== RND efflux system, outer membrane lipoprotein, NodT family (ZMO1429) in Zymomonas mobilis ==

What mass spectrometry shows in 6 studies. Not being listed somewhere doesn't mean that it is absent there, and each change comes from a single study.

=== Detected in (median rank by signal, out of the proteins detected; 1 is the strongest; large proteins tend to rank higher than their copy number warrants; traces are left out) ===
- cultured cells — no. 510 of 1500 (6 studies, 260 to 650)

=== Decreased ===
- cellobiose-adapted growth vs glucose growth, in extracellular fraction (culture supernatant) of Zymomonas mobilis ZM4 expressing Caulobacter crescentus glycosyl hydrolase GH3: 2.9-fold (n=3)
- aerobic vs anaerobic growth, rich medium, growth phase, in Zymomonas mobilis ZM4 cells grown in rich medium with glucose: 1.7-fold (n=3)
- 100% hydrolysate vs minimal medium, in Zymomonas mobilis ZM4 cultures grown anaerobically: 1.7-fold (n=3)
- 0.15 M isobutanol vs untreated minimal medium, in Zymomonas mobilis ZM4 cultures grown anaerobically: 1.8-fold (n=4)